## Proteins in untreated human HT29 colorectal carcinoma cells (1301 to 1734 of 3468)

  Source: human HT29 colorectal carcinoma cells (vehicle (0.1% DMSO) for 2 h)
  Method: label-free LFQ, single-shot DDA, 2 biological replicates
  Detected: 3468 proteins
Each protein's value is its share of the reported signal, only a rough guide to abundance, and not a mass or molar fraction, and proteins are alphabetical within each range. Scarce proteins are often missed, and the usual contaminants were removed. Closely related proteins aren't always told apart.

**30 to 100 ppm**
symbol	protein name
AAMP	Angio-associated migratory cell protein
AASDHPPT	L-aminoadipate-semialdehyde dehydrogenase-phosphopantetheinyl transferase
ABCD3	ATP-binding cassette sub-family D member 3
ABHD14B	Putative protein-lysine deacylase ABHD14B
ACBD3	Golgi resident protein GCP60
ACOX1	Peroxisomal acyl-coenzyme A oxidase 1
ADAM10	Disintegrin and metalloproteinase domain-containing protein 10
ADD1	Alpha-adducin
ADRM1	Proteasomal ubiquitin receptor ADRM1
AGL	Glycogen debranching enzyme
AGO2	Protein argonaute-2
AHCYL1	S-adenosylhomocysteine hydrolase-like protein 1
AK1	Adenylate kinase isoenzyme 1
AK3	GTP:AMP phosphotransferase AK3, mitochondrial
AKAP8	A-kinase anchor protein 8
AKR1A1	Aldo-keto reductase family 1 member A1
ALDH16A1	Aldehyde dehydrogenase family 16 member A1
ALDH3A2	Aldehyde dehydrogenase family 3 member A2
ALDH7A1	Alpha-aminoadipic semialdehyde dehydrogenase
ALDOC	Fructose-bisphosphate aldolase C
AP1B1	AP-1 complex subunit beta-1
AP2M1	AP-2 complex subunit mu
ARF6	ADP-ribosylation factor 6
ARFGAP2	ADP-ribosylation factor GTPase-activating protein 2
ARFIP1	Arfaptin-1
ARHGAP35	Rho GTPase-activating protein 35
ARHGEF16	Rho guanine nucleotide exchange factor 16
ARPC5L	Actin-related protein 2/3 complex subunit 5-like protein
ASL	Argininosuccinate lyase
ASPH	Aspartyl/asparaginyl beta-hydroxylase
ATG3	Ubiquitin-like-conjugating enzyme ATG3
ATL3	Atlastin-3
ATP2B1	Plasma membrane calcium-transporting ATPase 1
ATP5MG	ATP synthase F(0) complex subunit g, mitochondrial
ATP5MK	ATP synthase F(0) complex subunit k, mitochondrial
ATP6V1B2	V-type proton ATPase subunit B, brain isoform
ATP6V1E1/ATP6V1E2	V-type proton ATPase subunit E 1
ATXN10	Ataxin-10
BAIAP2	BAR/IMD domain-containing adapter protein 2
BAX	Apoptosis regulator BAX
BCAR1	Breast cancer anti-estrogen resistance protein 1
BCAS2	Pre-mRNA-splicing factor SPF27
BCAT2	Branched-chain-amino-acid aminotransferase, mitochondrial
BIN1	Myc box-dependent-interacting protein 1
BMS1	Ribosome biogenesis protein BMS1 homolog
BYSL	Bystin
CAB39	Calcium-binding protein 39
CAMK2D	Calcium/calmodulin-dependent protein kinase type II subunit delta
CAPN2	Calpain-2 catalytic subunit
CARHSP1	Calcium-regulated heat-stable protein 1
CBFB	Core-binding factor subunit beta
CBX1	Chromobox protein homolog 1
CCAR1	Cell division cycle and apoptosis regulator protein 1
CCDC124	Coiled-coil domain-containing protein 124
CCDC50	Coiled-coil domain-containing protein 50
CCDC86	Coiled-coil domain-containing protein 86
CD81	CD81 antigen
CDK11B/CDK11A	Cyclin-dependent kinase 11B
CENPV	Centromere protein V
CGN	Cingulin
CHMP2B	Charged multivesicular body protein 2b
CLIC4	Chloride intracellular channel protein 4
CLPX	ATP-dependent clpX-like chaperone, mitochondrial
CLTA	Clathrin light chain A
COA7	Cytochrome c oxidase assembly factor 7
COLGALT1	Procollagen galactosyltransferase 1
COPG2	Coatomer subunit gamma-2
COPS5	COP9 signalosome complex subunit 5
COPS7B	COP9 signalosome complex subunit 7b
COX6A1	Cytochrome c oxidase subunit 6A1, mitochondrial
COX6C	Cytochrome c oxidase subunit 6C
CPD	Carboxypeptidase D
CPSF3	Cleavage and polyadenylation specificity factor subunit 3
CRK	Adapter molecule crk
CSK	Tyrosine-protein kinase CSK
CSNK2A2	Casein kinase II subunit alpha'
CTBP2	C-terminal-binding protein 2
CTNNBL1	Beta-catenin-like protein 1
CTSA	Lysosomal protective protein
CTSZ	Cathepsin Z
CUL3	Cullin-3
CYB5B	Cytochrome b5 type B
CYB5R3	NADH-cytochrome b5 reductase 3
DBI	Acyl-CoA-binding protein
DCAF13	DDB1- and CUL4-associated factor 13
DCUN1D5	DCN1-like protein 5
DDX23	Probable ATP-dependent RNA helicase DDX23
DDX24	ATP-dependent RNA helicase DDX24
DDX54	ATP-dependent RNA helicase DDX54
DDX56	Probable ATP-dependent RNA helicase DDX56
DECR1	2,4-dienoyl-CoA reductase [(3E)-enoyl-CoA-producing], mitochondrial
DENR	Density-regulated protein
DFFA	DNA fragmentation factor subunit alpha
DHCR7	7-dehydrocholesterol reductase
DHFR	Dihydrofolate reductase
DHX30	ATP-dependent RNA helicase DHX30
DIDO1	Death-inducer obliterator 1
DNAJB1	DnaJ homolog subfamily B member 1
DNAJC2	DnaJ homolog subfamily C member 2
DNAJC9	DnaJ homolog subfamily C member 9
DNM1L	Dynamin-1-like protein
DNMT1	DNA (cytosine-5)-methyltransferase 1
DNTTIP2	Deoxynucleotidyltransferase terminal-interacting protein 2
DRG1	Developmentally-regulated GTP-binding protein 1
DYNC1LI1	Cytoplasmic dynein 1 light intermediate chain 1
ECPAS	Proteasome adapter and scaffold protein ECM29
EDF1	Endothelial differentiation-related factor 1
EEA1	Early endosome antigen 1
EEF1E1	Eukaryotic translation elongation factor 1 epsilon-1
EFNB1	Ephrin-B1
EGFR	Epidermal growth factor receptor
EIF2AK2	Interferon-induced, double-stranded RNA-activated protein kinase
EIF2B1	Translation initiation factor eIF2B subunit alpha
ELP1	Elongator complex protein 1
EMG1	Ribosomal RNA small subunit methyltransferase NEP1
ENSA	Alpha-endosulfine
EPHX1	Epoxide hydrolase 1
EPS8	Epidermal growth factor receptor kinase substrate 8
ESRP2	Epithelial splicing regulatory protein 2
EXOSC7	Exosome complex component RRP42
F11R	Junctional adhesion molecule A
FAH	Fumarylacetoacetase
FAM136A	Protein FAM136A
FAM162A	Protein FAM162A
FAM83H	Protein FAM83H
FDFT1	Squalene synthase
FDXR	NADPH:adrenodoxin oxidoreductase, mitochondrial
FKBP10	Peptidyl-prolyl cis-trans isomerase FKBP10
FKBP2	Peptidyl-prolyl cis-trans isomerase FKBP2
FKBP5	Peptidyl-prolyl cis-trans isomerase FKBP5
FLOT1	Flotillin-1
GALE	UDP-glucose 4-epimerase
GAR1	H/ACA ribonucleoprotein complex subunit 1
GATAD2A	Transcriptional repressor p66-alpha
GCA	Grancalcin
GCLC	Glutamate--cysteine ligase catalytic subunit
GCSH	Glycine cleavage system H protein, mitochondrial
GIGYF2	GRB10-interacting GYF protein 2
GLS	Glutaminase kidney isoform, mitochondrial
GMFB	Glia maturation factor beta
GOLGB1	Golgin subfamily B member 1
GPC4	Glypican-4
GPKOW	G-patch domain and KOW motifs-containing protein
GRHPR	Glyoxylate reductase/hydroxypyruvate reductase
GRWD1	Glutamate-rich WD repeat-containing protein 1
GTF2F2	General transcription factor IIF subunit 2
HADH	Hydroxyacyl-coenzyme A dehydrogenase, mitochondrial
HDAC1	Histone deacetylase 1
HDDC2	5'-deoxynucleotidase HDDC2
HEATR1	HEAT repeat-containing protein 1
HEXA	Beta-hexosaminidase subunit alpha
HMGN1	Non-histone chromosomal protein HMG-14
HMGN5	High mobility group nucleosome-binding domain-containing protein 5
HMOX2	Heme oxygenase 2
HOOK1	Protein Hook homolog 1
HP1BP3	Heterochromatin protein 1-binding protein 3
HPCAL1	Hippocalcin-like protein 1
HYPK	Huntingtin-interacting protein K
IDH3G	Isocitrate dehydrogenase [NAD] subunit gamma, mitochondrial
IDI1	Isopentenyl-diphosphate Delta-isomerase 1
IGBP1	Immunoglobulin-binding protein 1
ILK	Scaffold protein ILK
IMPA1	Inositol monophosphatase 1
IMUP	Immortalization up-regulated protein
IQGAP2	Ras GTPase-activating-like protein IQGAP2
IRGQ	Immunity-related GTPase family Q protein
ITCH	E3 ubiquitin-protein ligase Itchy homolog
ITGAV	Integrin alpha-V
ITPK1	Inositol-tetrakisphosphate 1-kinase
KDM1A	Lysine-specific histone demethylase 1A
KLC1	Kinesin light chain 1
KPNA3	Importin subunit alpha-4
LANCL1	Glutathione S-transferase LANCL1
LAS1L	Ribosomal biogenesis protein LAS1L
LGALS1	Galectin-1
LIG3	DNA ligase 3
LIMS1	LIM and senescent cell antigen-like-containing domain protein 1
LIN7C/LIN7A	Protein lin-7 homolog C
LMAN2	Vesicular integral-membrane protein VIP36
LRATD2	Protein LRATD2
LSM14A	Protein LSM14 homolog A
LSM3	U6 snRNA-associated Sm-like protein LSm3
LSM4	U6 snRNA-associated Sm-like protein LSm4
LSM6	U6 snRNA-associated Sm-like protein LSm6
LSR	Lipolysis-stimulated lipoprotein receptor
LUC7L3	Luc7-like protein 3
LYPLA2	Acyl-protein thioesterase 2
MACROD1	ADP-ribose glycohydrolase MACROD1
MAP2K2	Dual specificity mitogen-activated protein kinase kinase 2
MAP2K3	Dual specificity mitogen-activated protein kinase kinase 3
MCTS1	Malignant T-cell-amplified sequence 1
ME1	NADP-dependent malic enzyme
ME2	NAD-dependent malic enzyme, mitochondrial
MEMO1	Protein MEMO1
MESD	LRP chaperone MESD
MFAP1	Microfibrillar-associated protein 1
MLEC	Malectin
MOCS3	Adenylyltransferase and sulfurtransferase MOCS3
MPHOSPH10	U3 small nucleolar ribonucleoprotein protein MPP10
MPST	3-mercaptopyruvate sulfurtransferase
MRPL1	Large ribosomal subunit protein uL1m
MRPL37	Large ribosomal subunit protein mL37
MRPL45	Large ribosomal subunit protein mL45
MRPL46	Large ribosomal subunit protein mL46
MRPL53	Large ribosomal subunit protein mL53
MRPS22	Small ribosomal subunit protein mS22
MRPS34	Small ribosomal subunit protein mS34
MRPS7	Small ribosomal subunit protein uS7m
MRPS9	Small ribosomal subunit protein uS9m
MYH10	Myosin-10
NAE1	NEDD8-activating enzyme E1 regulatory subunit
NAPG	Gamma-soluble NSF attachment protein
NAPRT	Nicotinate phosphoribosyltransferase
NBEAL2	Neurobeachin-like protein 2
NDUFA8	NADH dehydrogenase [ubiquinone] 1 alpha subcomplex subunit 8
NDUFB9	NADH dehydrogenase [ubiquinone] 1 beta subcomplex subunit 9
NF1	Neurofibromin
NHERF2	Na(+)/H(+) exchange regulatory cofactor NHE-RF2
NHP2	H/ACA ribonucleoprotein complex subunit 2
NIFK	MKI67 FHA domain-interacting nucleolar phosphoprotein
NIPSNAP1	Protein NipSnap homolog 1
NIT2	Omega-amidase NIT2
NKRF	NF-kappa-B-repressing factor
NLN	Neurolysin, mitochondrial
NMD3	60S ribosomal export protein NMD3
NNMT	Nicotinamide N-methyltransferase
NOC4L	Nucleolar complex protein 4 homolog
NOL6	Nucleolar protein 6
NOMO2/NOMO3	BOS complex subunit NOMO2
NOP16	Nucleolar protein 16
NOSIP	Nitric oxide synthase-interacting protein
NRDC	Nardilysin
NT5C2	Cytosolic purine 5'-nucleotidase
NT5DC1	5'-nucleotidase domain-containing protein 1
NUBP2	Cytosolic Fe-S cluster assembly factor NUBP2
NUDT4	Diphosphoinositol polyphosphate phosphohydrolase 2
NUP133	Nuclear pore complex protein Nup133
NUP153	Nuclear pore complex protein Nup153
NUP160	Nuclear pore complex protein Nup160
NUP214	Nuclear pore complex protein Nup214
NUP37	Nucleoporin Nup37
NUP50	Nuclear pore complex protein Nup50
NUP85	Nuclear pore complex protein Nup85
OCIAD2	OCIA domain-containing protein 2
OGDH	2-oxoglutarate dehydrogenase complex component E1
OGT	UDP-N-acetylglucosamine--peptide N-acetylglucosaminyltransferase 110 kDa subunit
PAK1	Serine/threonine-protein kinase PAK 1
PCYT1A	Choline-phosphate cytidylyltransferase A
PCYT2	Ethanolamine-phosphate cytidylyltransferase
PDHX	Pyruvate dehydrogenase protein X component, mitochondrial
PDS5A	Sister chromatid cohesion protein PDS5 homolog A
PDS5B	Sister chromatid cohesion protein PDS5 homolog B
PDXDC1	Pyridoxal-dependent decarboxylase domain-containing protein 1
PELP1	Proline-, glutamic acid- and leucine-rich protein 1
PGLS	6-phosphogluconolactonase
PGP	Glycerol-3-phosphate phosphatase
PGRMC1	Membrane-associated progesterone receptor component 1
PHPT1	14 kDa phosphohistidine phosphatase
PIN1	Peptidyl-prolyl cis-trans isomerase NIMA-interacting 1
PIN4	Peptidyl-prolyl cis-trans isomerase NIMA-interacting 4
PKN2	Serine/threonine-protein kinase N2
PKP2	Plakophilin-2
PLAA	Phospholipase A-2-activating protein
PLCB3	1-phosphatidylinositol 4,5-bisphosphate phosphodiesterase beta-3
PLRG1	Pleiotropic regulator 1
PNPO	Pyridoxine-5'-phosphate oxidase
POFUT1	GDP-fucose protein O-fucosyltransferase 1
POLD1	DNA polymerase delta catalytic subunit
POLDIP2	Polymerase delta-interacting protein 2
POLE3	DNA polymerase epsilon subunit 3
POLR1A	DNA-directed RNA polymerase I subunit RPA1
POLR1C	DNA-directed RNA polymerases I and III subunit RPAC1
POLR1D	DNA-directed RNA polymerases I and III subunit RPAC2
POLR2A	DNA-directed RNA polymerase II subunit RPB1
PPID	Peptidyl-prolyl cis-trans isomerase D
PPIE	Peptidyl-prolyl cis-trans isomerase E
PPIH	Peptidyl-prolyl cis-trans isomerase H
PPL	Periplakin
PPM1H	Protein phosphatase 1H
PPP1CC	Serine/threonine-protein phosphatase PP1-gamma catalytic subunit
PPP1R12A	Protein phosphatase 1 regulatory subunit 12A
PPP1R7	Protein phosphatase 1 regulatory subunit 7
PPP1R8	Nuclear inhibitor of protein phosphatase 1
PPP3CA	Protein phosphatase 3 catalytic subunit alpha
PPP4R2	Serine/threonine-protein phosphatase 4 regulatory subunit 2
PPP6C	Serine/threonine-protein phosphatase 6 catalytic subunit
PQBP1	Polyglutamine-binding protein 1
PRKAR1A	cAMP-dependent protein kinase type I-alpha regulatory subunit
PRPF31	U4/U6 small nuclear ribonucleoprotein Prp31
PRPF40A	Pre-mRNA-processing factor 40 homolog A
PRRC2A	Protein PRRC2A
PSIP1	PC4 and SFRS1-interacting protein
PSME2	Proteasome activator complex subunit 2
PSME3IP1	PSME3-interacting protein
PSMG1	Proteasome assembly chaperone 1
PSMG2	Proteasome assembly chaperone 2
PTBP3	Polypyrimidine tract-binding protein 3
PTCD3	Small ribosomal subunit protein mS39
PTP4A2	Protein tyrosine phosphatase type IVA 2
PTPA	Serine/threonine-protein phosphatase 2A activator
PUM1	Pumilio homolog 1
PUM3	Pumilio homolog 3
PXN	Paxillin
PYM1	Partner of Y14 and mago
RAB21	Ras-related protein Rab-21
RAD21	Double-strand-break repair protein rad21 homolog
RALB	Ras-related protein Ral-B
RANBP3	Ran-binding protein 3
RAP1GDS1	Rap1 GTPase-GDP dissociation stimulator 1
RBM17	Splicing factor 45
RBM22	Pre-mRNA-splicing factor RBM22
RBX1	E3 ubiquitin-protein ligase RBX1
RCN2	Reticulocalbin-2
RDX	Radixin
REXO2	Oligoribonuclease, mitochondrial
RFC2	Replication factor C subunit 2
RFC4	Replication factor C subunit 4
RIOX2	Ribosomal oxygenase 2
RNF40	E3 ubiquitin-protein ligase BRE1B
RNMT	mRNA cap guanine-N(7) methyltransferase
RPRD1B	Regulation of nuclear pre-mRNA domain-containing protein 1B
RPS6KA3	Ribosomal protein S6 kinase alpha-3
RRP1B	Ribosomal RNA processing protein 1 homolog B
RRP9	U3 small nucleolar RNA-interacting protein 2
RRS1	Ribosome biogenesis regulatory protein homolog
RTF1	RNA polymerase-associated protein RTF1 homolog
RTF2	Replication termination factor 2
S100A14	Protein S100-A14
S100A2	Protein S100-A2
SAR1A	Small COPII coat GTPase SAR1A
SCARB2	Lysosome membrane protein 2
SCFD1	Sec1 family domain-containing protein 1
SDHB	Succinate dehydrogenase [ubiquinone] iron-sulfur subunit, mitochondrial
SEC16A	Protein transport protein Sec16A
SEC22B	Vesicle-trafficking protein SEC22b
SEC23A	Protein transport protein Sec23A
SEC23IP	SEC23-interacting protein
SEC24C	Protein transport protein Sec24C
SEC31A	Protein transport protein Sec31A
SEH1L	Nucleoporin SEH1
SEPTIN10	Septin-10
SERPINB6	Serpin B6
SF3A2	Splicing factor 3A subunit 2
SF3B4	Splicing factor 3B subunit 4
SF3B6	Splicing factor 3B subunit 6
SH3BGRL	Adapter SH3BGRL
SH3GL1	Endophilin-A2
SH3KBP1	SH3 domain-containing kinase-binding protein 1
SKIC8	Superkiller complex protein 8
SLC1A5	Neutral amino acid transporter B(0)
SLC25A1	Tricarboxylate transport protein, mitochondrial
SLC25A10	Mitochondrial dicarboxylate carrier
SLC25A22	Mitochondrial glutamate carrier 1
SLC25A24	Mitochondrial adenyl nucleotide antiporter SLC25A24
SLK	STE20-like serine/threonine-protein kinase
SLTM	SAFB-like transcription modulator
SMARCE1	SWI/SNF-related matrix-associated actin-dependent regulator of chromatin subfamily E member 1
SMC4	Structural maintenance of chromosomes protein 4
SMNDC1	Survival of motor neuron-related-splicing factor 30
SNAP23	Synaptosomal-associated protein 23
SNRPB2	U2 small nuclear ribonucleoprotein B''
SNRPE	Small nuclear ribonucleoprotein E
SNW1	SNW domain-containing protein 1
SNX12	Sorting nexin-12
SNX3	Sorting nexin-3
SON	Protein SON
SPAG9	C-Jun-amino-terminal kinase-interacting protein 4
SQOR	Sulfide:quinone oxidoreductase, mitochondrial
SRRM1	Serine/arginine repetitive matrix protein 1
SRSF10	Serine/arginine-rich splicing factor 10
SRSF11	Serine/arginine-rich splicing factor 11
SRSF5	Serine/arginine-rich splicing factor 5
SSR4	Translocon-associated protein subunit delta
STAG2	Cohesin subunit SA-2
STARD10	START domain-containing protein 10
STK24	Serine/threonine-protein kinase 24
STT3A	Dolichyl-diphosphooligosaccharide--protein glycosyltransferase subunit STT3A
STUB1	E3 ubiquitin-protein ligase CHIP
SYNGR2	Synaptogyrin-2
TACO1	Translational activator of cytochrome c oxidase 1
TBRG4	FAST kinase domain-containing protein 4
THOC2	THO complex subunit 2
THUMPD1	THUMP domain-containing protein 1
TIAL1	Nucleolysin TIAR
TICAM2/TMED7	TIR domain-containing adapter molecule 2
TIMM44	Mitochondrial import inner membrane translocase subunit TIM44
TIMM50	Mitochondrial import inner membrane translocase subunit TIM50
TIMM9	Mitochondrial import inner membrane translocase subunit Tim9
TKFC	Triokinase/FMN cyclase
TM9SF2	Transmembrane 9 superfamily member 2
TMED2	Transmembrane emp24 domain-containing protein 2
TNPO3	Transportin-3
TP53BP1	TP53-binding protein 1
TPM2	Tropomyosin beta chain
TRMT6	tRNA (adenine(58)-N(1))-methyltransferase non-catalytic subunit TRM6
TSNAX	Translin-associated protein X
TSR1	Pre-rRNA-processing protein TSR1 homolog
TTN	Titin
TUBG1/TUBG2	Tubulin gamma-1 chain
TXLNG	Gamma-taxilin
TYMS	Thymidylate synthase
UBAP2	Ubiquitin-associated protein 2
UBE2C	Ubiquitin-conjugating enzyme E2 C
UBE2T	Ubiquitin-conjugating enzyme E2 T
UBE2V1	Ubiquitin-conjugating enzyme E2 variant 1
UBE3A	Ubiquitin-protein ligase E3A
UCK2	Uridine-cytidine kinase 2
UHRF1	E3 ubiquitin-protein ligase UHRF1
UNC45A	Protein unc-45 homolog A
UQCRFS1/UQCRFS1P1	Cytochrome b-c1 complex subunit Rieske, mitochondrial
UQCRH	Cytochrome b-c1 complex subunit 6, mitochondrial
USP3	Ubiquitin carboxyl-terminal hydrolase 3
USP39	Ubiquitin carboxyl-terminal hydrolase 39
USP9X	Ubiquitin carboxyl-terminal hydrolase 9X
UTP15	U3 small nucleolar RNA-associated protein 15 homolog
UTP18	U3 small nucleolar RNA-associated protein 18 homolog
UTP23	rRNA-processing protein UTP23 homolog
VAMP3	Vesicle-associated membrane protein 3
VAPB	Vesicle-associated membrane protein-associated protein B/C
VPS4B	Vacuolar protein sorting-associated protein 4B
VRK1	Serine/threonine-protein kinase VRK1
VTA1	Vacuolar protein sorting-associated protein VTA1 homolog
WBP11	WW domain-binding protein 11
WDHD1	WD repeat and HMG-box DNA-binding protein 1
WDR18	WD repeat-containing protein 18
WDR36	WD repeat-containing protein 36
WDR77	Methylosome protein WDR77
XPO7	Exportin-7
YTHDF3	YTH domain-containing family protein 3
ZC3H14	Zinc finger CCCH domain-containing protein 14
ZC3H15	Zinc finger CCCH domain-containing protein 15
ZC3HAV1	Zinc finger CCCH-type antiviral protein 1
ZNRD2	Protein ZNRD2
ZPR1	Zinc finger protein ZPR1